**AK5 – Adenylate kinase isoenzyme 5, Macaca mulatta**

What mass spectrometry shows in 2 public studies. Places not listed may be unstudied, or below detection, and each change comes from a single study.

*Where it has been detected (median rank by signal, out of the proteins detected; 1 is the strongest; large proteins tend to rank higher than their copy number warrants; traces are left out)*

  hippocampus; #270 of 5800 (1 study)
  superior temporal gyrus; #350 of 6000 (1 study)
  hypothalamus; #360 of 6100 (1 study)
  supramarginal gyrus; #380 of 6200 (1 study)
  frontal pole; #410 of 6000 (1 study)
  ovary; #410 of 4400 (1 study)
  pituitary gland; #660 of 7200 (1 study)
  entorhinal cortex; #890 of 1300 (1 study)
  thymus; #4400 of 6800 (1 study)